# Homo sapiens DDR1 – Epithelial discoidin domain-containing receptor 1 (entries 1 to 156 of 312)

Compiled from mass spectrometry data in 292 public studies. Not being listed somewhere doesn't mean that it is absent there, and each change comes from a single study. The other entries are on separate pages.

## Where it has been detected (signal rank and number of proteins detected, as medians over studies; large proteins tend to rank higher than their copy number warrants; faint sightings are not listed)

- breast milk | no. 110 of 270 (2 studies, 49 to 180)
- urine | no. 440 of 1200 (10 studies, middle half 350 to 480)
- MKN45 cells | no. 660 of 2400 (1 study)
- LGG275 astrocytoma cells | no. 1100 of 5300 (1 study)
- aqueous humor | no. 570 of 1500 (2 studies, 500 to 640)
- cerebrospinal fluid | no. 490 of 1000 (14 studies, middle half 360 to 540)
- intestine | no. 810 of 2600 (1 study)
- N/TERT-1 keratinocytes | no. 1400 of 6900 (1 study)
- amniotic fluid | no. 800 of 1700 (2 studies, 720 to 870)
- semen | no. 540 of 780 (1 study)
- COR-L24 cells | no. 1800 of 8500 (1 study)
- diffuse intrinsic pontine glioma cells | no. 1300 of 4100 (1 study)
- urothelial cells | no. 1800 of 7500 (1 study)
- bronchial epithelial cells (Homo sapiens with Severe acute respiratory syndrome-related coronavirus) | no. 1600 of 5400 (1 study)
- bronchoalveolar lavage fluid | no. 960 of 2000 (1 study)
- bronchial epithelial cells | no. 1600 of 5500 (1 study)
- urothelial cells (Homo sapiens with BK polyomavirus) | no. 1900 of 7500 (1 study)
- OE33 cells | no. 1700 of 5500 (1 study)
- OECM-1 cells | no. 1900 of 6700 (1 study)
- colon goblet cells | no. 2000 of 6800 (1 study)
- Ewing sarcoma cells | no. 2100 of 7300 (1 study)
- bronchial epithelial cells (Homo sapiens with Severe acute respiratory syndrome coronavirus 2) | no. 1800 of 5400 (1 study)
- mammary xenograft tumor (Homo sapiens with Mus musculus) | no. 2200 of 8100 (1 study)
- limbal epithelial stem cells | no. 1600 of 4100 (1 study)
- Calu-3 cells (Homo sapiens with Severe acute respiratory syndrome coronavirus 2) | no. 2200 of 7400 (4 studies, 1800 to 4000)
- iPSC-derived neuronal cells | no. 2200 of 7600 (1 study)
- nasal epithelium ALI culture (Homo sapiens with Severe acute respiratory syndrome coronavirus 2) | no. 1700 of 4300 (1 study)
- organotypic epidermis | no. 2100 of 6700 (1 study)
- nasal epithelium ALI culture | no. 1700 of 4300 (1 study)
- thyroid | no. 1200 of 1900 (1 study)
- iPSC-derived neural cells | no. 2600 of 8300 (1 study)
- T47D cells | no. 2100 of 5600 (3 studies, 1900 to 2400)
- colon organoids | no. 2500 of 7500 (1 study)
- cortical organoids | no. 2000 of 4900 (3 studies, 1700 to 3400)
- SCaBER cells | no. 2100 of 5400 (1 study)
- tear fluid | no. 1600 of 3000 (5 studies, 1200 to 2000)
- iPSC-derived astrocytes (Homo sapiens with JC polyomavirus) | no. 2600 of 7600 (1 study)
- pluripotent stem cell-derived neurons | no. 1900 of 4100 (1 study)
- enteroids | no. 2400 of 6300 (1 study)
- iPSC-derived dopaminergic neurons | no. 2900 of 8800 (1 study)
- AsPC-1 cells | no. 2500 of 6700 (1 study)
- BT-20 cells | no. 2400 of 6000 (2 studies, 2100 to 2700)
- Panc 10.05 cells | no. 2300 of 5500 (1 study)
- intestinal epithelial cell monolayers | no. 2300 of 5500 (1 study)
- MKN cells | no. 1500 of 2200 (1 study)
- A431 cells | no. 2800 of 8000 (2 studies, 2000 to 3700)
- brain | no. 2400 of 5700 (2 studies, 2300 to 2500)
- jejunal enteroids | no. 2600 of 6700 (1 study)
- colon | no. 2200 of 4400 (3 studies, 1500 to 4200)
- iPSC-derived astrocytes | no. 2500 of 6100 (2 studies, 2000 to 3000)
- Calu-3 cells | no. 2800 of 7400 (2 studies, 2000 to 3700)
- NCI-H1568 cells | no. 2800 of 7200 (1 study)
- VM-Cub-1 cells | no. 1600 of 2400 (1 study)
- mammary epithelial and breast cancer cell lines | no. 2200 of 4300 (1 study)
- GSC456 glioblastoma stem cells | no. 2900 of 7000 (1 study)
- cerebral organoids | no. 2700 of 6100 (5 studies, 1700 to 4000)
- cerebral cortex | no. 2700 of 6100 (2 studies, 2300 to 3100)
- ARPE-19 cells | no. 3200 of 8300 (1 study)
- proximal tubular epithelial cells | no. 2800 of 6400 (1 study)
- esophagus | no. 2700 of 5900 (2 studies, 2000 to 3400)
- valve interstitial cells | no. 3100 of 7600 (1 study)
- thyroid gland | no. 2300 of 4100 (2 studies, 2100 to 2400)
- SK-BR-3 cells | no. 2700 of 5600 (1 study)
- KYSE-270 cells | no. 3300 of 8300 (1 study)
- 22Rv1 cells | no. 3000 of 6700 (3 studies, 2400 to 4600)
- olfactory bulb | no. 2100 of 3300 (1 study)
- pancreatic neuroendocrine neoplasm | no. 3000 of 7000 (1 study)
- meninges | no. 2000 of 3100 (1 study)
- MCF-7 cells | no. 3000 of 6500 (16 studies, middle half 2200 to 3600)
- MDA-MB-468 cells | no. 2900 of 6200 (4 studies, 1800 to 4200)
- iPSC-derived cortical neurons | no. 2800 of 5500 (2 studies, 2400 to 3100)
- transplanted colon organoids | no. 2600 of 4700 (1 study)
- intestinal organoid monolayers (Homo sapiens with microbial community) | no. 3000 of 6300 (1 study)
- CA1 region of hippocampus | no. 2800 of 5300 (1 study)
- HaCaT cells (Homo sapiens with Human alphaherpesvirus 1) | no. 2900 of 5800 (1 study)
- MDA-MB-415 cells | no. 2500 of 4000 (1 study)
- OKF6/TERT1 cells | no. 2500 of 4100 (1 study)
- sperm | no. 3100 of 6300 (2 studies, 2600 to 3600)
- neural stem cells | no. 3600 of 8400 (2 studies, 3300 to 3900)
- hippocampus | no. 2900 of 5300 (1 study)
- gastric cancer cell lines | no. 3500 of 7500 (1 study)
- pancreas | no. 3000 of 5400 (2 studies, 2900 to 3000)
- choroid plexus organoids | no. 3200 of 6300 (1 study)
- Caco-2 cells | no. 3200 of 6300 (2 studies, 2100 to 4400)
- induced hepatocytes | no. 3100 of 5900 (1 study)
- liver metastasis | no. 3500 of 7000 (1 study)
- TT cells | no. 3700 of 8100 (1 study)
- skin organoid epidermis | no. 3500 of 7100 (1 study)
- prefrontal cortex | no. 3900 of 8500 (1 study)
- keratinocytes | no. 2700 of 4300 (3 studies, 2300 to 2900)
- differentiated neural progenitor cells | no. 3200 of 5900 (1 study)
- SU.86.86 cells | no. 3700 of 7900 (1 study)
- perirhinal cortex | no. 3000 of 4900 (1 study)
- entorhinal cortex | no. 3000 of 4800 (1 study)
- HaCaT cells | no. 4000 of 8400 (3 studies, 2700 to 4800)
- MDA-MB-231 cells | no. 3400 of 6300 (4 studies, 1200 to 6500)
- SW1990 cells | no. 3600 of 7000 (1 study)
- ovarian tumor | no. 4100 of 8900 (1 study)
- SUM159PT cells | no. 3300 of 5600 (1 study)
- induced pluripotent stem cells | no. 3900 of 7800 (11 studies, middle half 3700 to 4400)
- PANC-1 cells | no. 3800 of 7200 (2 studies, 3700 to 3900)
- MCF10A cells | no. 3700 of 6800 (4 studies, 2600 to 5100)
- brain organoids (Homo sapiens with Oropouche virus) | no. 3300 of 5200 (1 study)
- H441 cells | no. 4100 of 7700 (2 studies, 3800 to 4300)
- MDA-MB-231-LM2 cells | no. 3500 of 5600 (1 study)
- BT-474 cells | no. 4100 of 7700 (2 studies, 2800 to 5300)
- MIA PaCa-2 cells | no. 3600 of 6100 (1 study)
- skin tumor | no. 3800 of 6500 (1 study)
- pancreatic islets | no. 3600 of 5800 (2 studies, 2800 to 4400)
- prostate cancer organoids | no. 4000 of 7100 (1 study)
- iPSC-derived midbrain dopaminergic neurons | no. 3900 of 6800 (2 studies)
- lung | no. 4700 of 9800 (2 studies, 3600 to 5800)
- OVCAR-3 cells | no. 4500 of 8700 (2 studies)
- U251 cells | no. 3900 of 6600 (2 studies, 2600 to 5300)
- prostate cancer cells | no. 4400 of 8400 (2 studies, 3800 to 5100)
- EBC-1 cells | no. 4100 of 7100 (1 study)
- BT-549 cells | no. 4200 of 7200 (2 studies, 3600 to 4800)
- telencephalic organoids | no. 3800 of 5900 (1 study)
- colorectal tumor | no. 5000 of 10000 (1 study)
- exocrine pancreas | no. 4100 of 6700 (1 study)
- tumor | no. 4000 of 6200 (1 study)
- MCF7 and T47D cells | no. 4300 of 7400 (1 study)
- white matter | no. 4200 of 6900 (1 study)
- HCT116 cells | no. 4300 of 7400 (11 studies, middle half 3400 to 5200)
- iPSC-derived cardiomyocytes | no. 4700 of 8600 (2 studies, 3100 to 6300)
- LS180 cells | no. 5400 of 11000 (1 study)
- stem cell-derived cerebral organoids | no. 3900 of 5600 (1 study)
- Caco-2 cells (Homo sapiens with Severe acute respiratory syndrome coronavirus 2) | no. 4500 of 7400 (1 study)
- HPAC cells | no. 4100 of 6100 (1 study)
- HT-29 cells | no. 4800 of 8300 (4 studies, 4000 to 5100)
- NCI-H292 cells | no. 4100 of 6000 (1 study)
- SW480 cells | no. 4500 of 6900 (3 studies, 3400 to 6000)
- colorectal cancer organoids | no. 4200 of 6200 (1 study)
- GP2d cells | no. 4200 of 6200 (1 study)
- RC-K8 cells | no. 4800 of 7800 (1 study)
- jejunal mucosa | no. 4300 of 6400 (1 study)
- kidney | no. 4300 of 6400 (1 study)
- renal proximal tubular epithelial cells | no. 4700 of 7500 (1 study)
- SNU-C5 cells (Homo sapiens with Escherichia coli) | no. 5200 of 9100 (1 study)
- embryoid bodies | no. 4600 of 7200 (1 study)
- kidney tubular epithelial cells | no. 5200 of 9200 (1 study)
- A549 cells | no. 4400 of 6500 (1 study)
- SNU-C5 cells | no. 4900 of 8000 (1 study)
- metastatic pancreatic ductal adenocarcinoma tumor | no. 4600 of 7000 (1 study)
- NCI-H660 cells | no. 5300 of 9500 (1 study)
- patient-derived tumoroids | no. 4500 of 6600 (1 study)
- DLD-1 cells | no. 5200 of 8900 (3 studies, 3900 to 6200)
- A375 cells | no. 5300 of 9000 (1 study)
- LNCaP AI cells | no. 4600 of 6700 (1 study)
- embryonic stem cells | no. 5500 of 9300 (2 studies, 5400 to 5500)
- iPSC-derived midbrain progenitor cells | no. 4700 of 6700 (1 study)
- kidney tubulointerstitium | no. 4700 of 6800 (1 study)
- KM12SM cells | no. 4700 of 6700 (1 study)
- foreskin fibroblasts | no. 5600 of 9000 (1 study)
- medulloblastoma | no. 5400 of 8200 (1 study)
- LNCaP cells | no. 5600 of 8800 (1 study)